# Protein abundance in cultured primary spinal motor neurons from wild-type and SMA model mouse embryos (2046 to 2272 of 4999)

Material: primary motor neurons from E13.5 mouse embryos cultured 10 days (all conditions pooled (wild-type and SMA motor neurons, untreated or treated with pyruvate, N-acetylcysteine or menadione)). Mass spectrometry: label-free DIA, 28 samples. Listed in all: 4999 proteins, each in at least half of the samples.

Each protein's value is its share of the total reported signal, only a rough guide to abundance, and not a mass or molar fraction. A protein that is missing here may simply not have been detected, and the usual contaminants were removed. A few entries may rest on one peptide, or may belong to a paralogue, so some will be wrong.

Ids (Iduronate 2-sulfatase): 69 ppm; Gnl1 (Guanine nucleotide-binding protein-like 1): 69 ppm; Nup93 (Nuclear pore complex protein Nup93): 68 ppm; Sar1b (Small COPII coat GTPase SAR1B): 68 ppm; Tbcc (Tubulin-specific chaperone C): 68 ppm; Cnpy3 (Protein canopy homolog 3): 68 ppm; Dlgap4 (Disks large-associated protein 4): 68 ppm; Vps4b (Vacuolar protein sorting-associated protein 4B): 68 ppm; Pfas (Phosphoribosylformylglycinamidine synthase): 68 ppm; Fam120c (Constitutive coactivator of PPAR-gamma-like protein 2): 68 ppm; Cdc123 (Translation initiation factor eIF2 assembly protein): 68 ppm; Cdipt (CDP-diacylglycerol--inositol 3-phosphatidyltransferase): 68 ppm; Ghitm (Growth hormone-inducible transmembrane protein): 68 ppm; Pcbp3 (Poly(rC)-binding protein 3): 68 ppm; Mtfr1l (Mitochondrial fission regulator 1-like): 68 ppm.
Fkbp15 (FK506-binding protein 15): 68 ppm; Scg3 (Secretogranin-3): 68 ppm; Nop56 (Nucleolar protein 56): 68 ppm; Arl2 (ADP-ribosylation factor-like protein 2): 68 ppm; Slc1a4 (Neutral amino acid transporter A): 68 ppm; Rabep1 (Rab GTPase-binding effector protein 1): 67 ppm; Zmpste24 (CAAX prenyl protease 1 homolog): 67 ppm; Metap1 (Methionine aminopeptidase 1): 67 ppm; Gsn (Gelsolin): 67 ppm; Iqgap1 (Ras GTPase-activating-like protein IQGAP1): 67 ppm; Cox17 (Cytochrome c oxidase copper chaperone): 67 ppm; Nop58 (Nucleolar protein 58): 67 ppm; Cbr3 (Carbonyl reductase [NADPH] 3): 67 ppm; Ptpn23 (Tyrosine-protein phosphatase non-receptor type 23): 67 ppm; Nedd4l (E3 ubiquitin-protein ligase NEDD4-like): 67 ppm.
Mink1 (Misshapen-like kinase 1): 67 ppm; Tac1 (Protachykinin-1): 67 ppm, seen in 27 of 28; Ak5 (Adenylate kinase isoenzyme 5): 67 ppm; Atp6ap1 (V-type proton ATPase subunit S1): 67 ppm; Ssrp1 (FACT complex subunit SSRP1): 66 ppm; Nudt5 (ADP-sugar pyrophosphatase): 66 ppm; P4ha1 (Prolyl 4-hydroxylase subunit alpha-1): 66 ppm; Itfg1 (T-cell immunomodulatory protein): 66 ppm; Nap1l5 (Nucleosome assembly protein 1-like 5): 66 ppm, seen in 27 of 28; Sncg (Gamma-synuclein): 66 ppm; Extl2 (Exostosin-like 2): 66 ppm; Sh3kbp1 (SH3 domain-containing kinase-binding protein 1): 66 ppm; Septin4 (Septin-4): 66 ppm; Tmed2 (Transmembrane emp24 domain-containing protein 2): 66 ppm; Tango2 (Transport and Golgi organization 2 homolog): 66 ppm.
Vkorc1l1 (Vitamin K epoxide reductase complex subunit 1-like protein 1): 66 ppm; Gabarapl1 (Gamma-aminobutyric acid receptor-associated protein-like 1): 66 ppm; Edc4 (Enhancer of mRNA-decapping protein 4): 66 ppm; Aamdc (Mth938 domain-containing protein): 66 ppm, seen in 26 of 28; Galk1 (Galactokinase): 66 ppm; Ccdc6 (Coiled-coil domain-containing protein 6): 66 ppm; Dnajc9 (DnaJ homolog subfamily C member 9): 65 ppm; Blvra (Biliverdin reductase A): 65 ppm; Adrm1 (Proteasomal ubiquitin receptor ADRM1): 65 ppm; Mapk9 (Mitogen-activated protein kinase 9): 65 ppm; Cbx5 (Chromobox protein homolog 5): 65 ppm; Ndufa1 (NADH dehydrogenase [ubiquinone] 1 alpha subcomplex subunit 1): 65 ppm, seen in 25 of 28; Ggct (Gamma-glutamylcyclotransferase): 65 ppm; Arvcf (Splicing regulator ARVCF): 65 ppm; Agap3 (Arf-GAP with GTPase, ANK repeat and PH domain-containing protein 3): 65 ppm.
Slc12a4 (Solute carrier family 12 member 4): 65 ppm; Xrn2 (5'-3' exoribonuclease 2): 65 ppm; Tomm34 (Mitochondrial import receptor subunit TOM34): 65 ppm; Rock2 (Rho-associated protein kinase 2): 65 ppm; Plxna2 (Plexin-A2): 65 ppm; Bphl (Serine hydrolase BPHL): 65 ppm; Fam136a (Protein FAM136A): 65 ppm; Fads1 (Acyl-CoA (8-3)-desaturase): 65 ppm; Gmppb (Mannose-1-phosphate guanylyltransferase catalytic subunit beta): 65 ppm; Usp47 (Ubiquitin carboxyl-terminal hydrolase 47): 65 ppm; Sirt2 (NAD-dependent protein deacetylase sirtuin-2): 65 ppm; Prune1 (Exopolyphosphatase PRUNE1): 65 ppm; Cdc42bpb (Serine/threonine-protein kinase MRCK beta): 65 ppm; Evl (Ena/VASP-like protein): 64 ppm; Abcf1 (ATP-binding cassette sub-family F member 1): 64 ppm.
Strbp (Spermatid perinuclear RNA-binding protein): 64 ppm; Emc7 (Endoplasmic reticulum membrane protein complex subunit 7): 64 ppm; Ythdf1 (YTH domain-containing family protein 1): 64 ppm; Eif2b4 (Translation initiation factor eIF2B subunit delta): 64 ppm; Glipr2 (Golgi-associated plant pathogenesis-related protein 1): 64 ppm; Rbm17 (Splicing factor 45): 64 ppm; Gapvd1 (GTPase-activating protein and VPS9 domain-containing protein 1): 64 ppm; Grk2 (Beta-adrenergic receptor kinase 1): 64 ppm; Slc39a10 (Zinc transporter ZIP10): 64 ppm; Plbd2 (Putative phospholipase B-like 2): 64 ppm; Arhgap35 (Rho GTPase-activating protein 35): 64 ppm; Stt3a (Dolichyl-diphosphooligosaccharide--protein glycosyltransferase subunit STT3A): 64 ppm; Reep2 (Receptor expression-enhancing protein 2): 64 ppm; Agpat5 (1-acyl-sn-glycerol-3-phosphate acyltransferase epsilon): 64 ppm; Stau2 (Double-stranded RNA-binding protein Staufen homolog 2): 64 ppm.
Sbf1 (Myotubularin-related protein 5): 64 ppm; Rab33b (Ras-related protein Rab-33B): 64 ppm; Spock3 (Testican-3): 64 ppm; Ddx46 (Probable ATP-dependent RNA helicase DDX46): 64 ppm; Fech (Ferrochelatase, mitochondrial): 63 ppm; Adgrl3 (Adhesion G protein-coupled receptor L3): 63 ppm; Prxl2b (Prostamide/prostaglandin F synthase): 63 ppm; Sephs1 (Selenide, water dikinase 1): 63 ppm; Tax1bp3 (Tax1-binding protein 3): 63 ppm; Wdr13 (WD repeat-containing protein 13): 63 ppm; Atg3 (Ubiquitin-like-conjugating enzyme ATG3): 63 ppm; Tbcd (Tubulin-specific chaperone D): 63 ppm; Ppp1r1a (Protein phosphatase 1 regulatory subunit 1A): 63 ppm; Syap1 (Synapse-associated protein 1): 63 ppm; Npc1 (NPC intracellular cholesterol transporter 1): 63 ppm.
Usp4 (Ubiquitin carboxyl-terminal hydrolase 4): 63 ppm; Ppfia2 (Liprin-alpha-2): 63 ppm; Dpm1 (Dolichol-phosphate mannosyltransferase subunit 1): 63 ppm; Celf4 (CUGBP Elav-like family member 4): 63 ppm; Adgrg1 (Adhesion G-protein coupled receptor G1): 63 ppm; Cbx1 (Chromobox protein homolog 1): 63 ppm; Nt5c2 (Cytosolic purine 5'-nucleotidase): 63 ppm; Pcp4l1 (Purkinje cell protein 4-like protein 1): 63 ppm; Unc119b (Protein unc-119 homolog B): 63 ppm; Lrrc57 (Leucine-rich repeat-containing protein 57): 63 ppm; Camlg (Guided entry of tail-anchored proteins factor CAMLG): 63 ppm; Man2b2 (Epididymis-specific alpha-mannosidase): 63 ppm; Olfm1 (Noelin): 63 ppm; Ccdc184 (Coiled-coil domain-containing protein 184): 63 ppm, seen in 26 of 28; Prkag2 (5'-AMP-activated protein kinase subunit gamma-2): 63 ppm.
Clcn6 (H(+)/Cl(-) exchange transporter 6): 62 ppm; Czib (CXXC motif containing zinc binding protein): 62 ppm; Eef1e1 (Eukaryotic translation elongation factor 1 epsilon-1): 62 ppm; Bag1 (BAG family molecular chaperone regulator 1): 62 ppm; Csnk1a1 (Casein kinase I isoform alpha): 62 ppm; Gmpr2 (GMP reductase 2): 62 ppm; Timm22 (Mitochondrial import inner membrane translocase subunit Tim22): 62 ppm; Exoc3 (Exocyst complex component 3): 62 ppm; Cpq (Carboxypeptidase Q): 62 ppm; Nudt2 (Bis(5'-nucleosyl)-tetraphosphatase [asymmetrical]): 62 ppm; Cox6a1 (Cytochrome c oxidase subunit 6A1, mitochondrial): 62 ppm; Lgmn (Legumain): 62 ppm; Abhd16a (Phosphatidylserine lipase ABHD16A): 62 ppm; Gna13 (Guanine nucleotide-binding protein subunit alpha-13): 62 ppm; Drg1 (Developmentally-regulated GTP-binding protein 1): 62 ppm.
Ctsz (Cathepsin Z): 62 ppm; Diablo (Diablo IAP-binding mitochondrial protein): 62 ppm; Fip1l1 (Pre-mRNA 3'-end-processing factor FIP1): 62 ppm; Bacc1 (BPTF-associated chromatin complex component 1): 62 ppm; Lss (Lanosterol synthase): 62 ppm; Txnrd2 (Thioredoxin reductase 2, mitochondrial): 62 ppm; Csk (Tyrosine-protein kinase CSK): 62 ppm; Txn2 (Thioredoxin, mitochondrial): 62 ppm; Tppp (Tubulin polymerization-promoting protein): 62 ppm; Hnrnph2 (Heterogeneous nuclear ribonucleoprotein H2): 62 ppm; Kif21a (Kinesin-like protein KIF21A): 62 ppm; Tm9sf4 (Transmembrane 9 superfamily member 4): 62 ppm; Lztfl1 (Leucine zipper transcription factor-like protein 1): 62 ppm; Slirp (SRA stem-loop-interacting RNA-binding protein, mitochondrial): 62 ppm; Babam2 (BRISC and BRCA1-A complex member 2): 62 ppm.
Sdf2 (Stromal cell-derived factor 2): 61 ppm; Cdkn1b (Cyclin-dependent kinase inhibitor 1B): 61 ppm; Tst (Thiosulfate sulfurtransferase): 61 ppm; Rrm1 (Ribonucleoside-diphosphate reductase large subunit): 61 ppm; Prnp (Major prion protein): 61 ppm; Cntn2 (Contactin-2): 61 ppm; Pgm2 (Phosphopentomutase): 61 ppm; Ndufv3 (NADH dehydrogenase [ubiquinone] flavoprotein 3, mitochondrial): 61 ppm, seen in 27 of 28; Glyr1 (Cytokine-like nuclear factor N-PAC): 61 ppm; Rab1b (Ras-related protein Rab-1B): 61 ppm; Slc16a1 (Monocarboxylate transporter 1): 61 ppm; Ube2z (Ubiquitin-conjugating enzyme E2 Z): 61 ppm; Inpp1 (Inositol polyphosphate 1-phosphatase): 61 ppm; Bnip1 (Vesicle transport protein SEC20): 61 ppm; Rer1 (Protein RER1): 61 ppm.
Ptrh2 (Peptidyl-tRNA hydrolase 2, mitochondrial): 61 ppm; Carm1 (Histone-arginine methyltransferase CARM1): 61 ppm; Dlg4 (Disks large homolog 4): 61 ppm; Pip4p2 (Type 2 phosphatidylinositol 4,5-bisphosphate 4-phosphatase): 61 ppm; Anxa4 (Annexin A4): 61 ppm; Gosr1 (Golgi SNAP receptor complex member 1): 61 ppm; Slc6a11 (Sodium- and chloride-dependent GABA transporter 3): 60 ppm; Flot2 (Flotillin-2): 60 ppm; Flot1 (Flotillin-1): 60 ppm; Lgalsl (Galectin-related protein): 60 ppm; Vmp1 (Vacuole membrane protein 1): 60 ppm; Tspan7 (Tetraspanin-7): 60 ppm; Efl1 (Elongation factor-like GTPase 1): 60 ppm; RtcA (RNA 3'-terminal phosphate cyclase): 60 ppm; Sestd1 (SEC14 domain and spectrin repeat-containing protein 1): 60 ppm.
Rmdn1 (Regulator of microtubule dynamics protein 1): 60 ppm; Enoph1 (Enolase-phosphatase E1): 60 ppm; Nucks1 (Nuclear ubiquitous casein and cyclin-dependent kinase substrate 1): 60 ppm, seen in 26 of 28; Elp3 (Elongator complex protein 3): 60 ppm; Rae1 (mRNA export factor): 60 ppm; Ahcyl2 (Putative adenosylhomocysteinase 3): 60 ppm; Cnpy4 (Protein canopy homolog 4): 60 ppm; Grcc10 (Protein C10): 60 ppm; Bola1 (BolA-like protein 1): 60 ppm; Tsc22d3 (TSC22 domain family protein 3): 60 ppm; Cntnap2 (Contactin-associated protein-like 2): 60 ppm; Afg3l1 (Mitochondrial inner membrane m-AAA protease component AFG3L1): 60 ppm; Ppil1 (Peptidyl-prolyl cis-trans isomerase-like 1): 60 ppm; Astn1 (Astrotactin-1): 60 ppm; Camsap3 (Calmodulin-regulated spectrin-associated protein 3): 60 ppm.
Slc22a17 (Solute carrier family 22 member 17): 60 ppm; Pik3r1 (Phosphatidylinositol 3-kinase regulatory subunit alpha): 60 ppm; Rogdi (Protein rogdi homolog): 59 ppm; Kbtbd11 (Kelch repeat and BTB domain-containing protein 11): 59 ppm; Hmgcl (Hydroxymethylglutaryl-CoA lyase, mitochondrial): 59 ppm; Gfus (GDP-L-fucose synthase): 59 ppm; Pcnp (PEST proteolytic signal-containing nuclear protein): 59 ppm; Irf2bpl (Probable E3 ubiquitin-protein ligase IRF2BPL): 59 ppm; Pip5k1c (Phosphatidylinositol 4-phosphate 5-kinase type-1 gamma): 59 ppm; Mrpl21 (Large ribosomal subunit protein bL21m): 59 ppm; Hdac1 (Histone deacetylase 1): 59 ppm; Abi1 (Abl interactor 1): 59 ppm; Cyp1b1 (Cytochrome P450 1B1): 59 ppm; Samhd1 (Deoxynucleoside triphosphate triphosphohydrolase SAMHD1): 59 ppm; Umps (Uridine 5'-monophosphate synthase): 59 ppm.
Eri3 (ERI1 exoribonuclease 3): 59 ppm; Adpgk (ADP-dependent glucokinase): 59 ppm; Gnai3 (Guanine nucleotide-binding protein G(i) subunit alpha-3): 59 ppm; Cyth1 (Cytohesin-1): 59 ppm, seen in 21 of 28; Eml4 (Echinoderm microtubule-associated protein-like 4): 59 ppm; Ramac (RNA guanine-N7 methyltransferase activating subunit): 59 ppm; Strn3 (Striatin-3): 59 ppm; Cracd (Capping protein-inhibiting regulator of actin dynamics): 59 ppm; Mest (Mesoderm-specific transcript protein): 59 ppm; Tbce (Tubulin-specific chaperone E): 59 ppm; Bod1l (Biorientation of chromosomes in cell division protein 1-like 1): 59 ppm, seen in 16 of 28; Rab23 (Ras-related protein Rab-23): 59 ppm; Sf3a2 (Splicing factor 3A subunit 2): 59 ppm; Kiaa0513 (Uncharacterized protein KIAA0513): 58 ppm; Gbe1 (1,4-alpha-glucan-branching enzyme): 58 ppm.
Cdh4 (Cadherin-4): 58 ppm, seen in 27 of 28; Slc25a13 (Electrogenic aspartate/glutamate antiporter SLC25A13, mitochondrial): 58 ppm.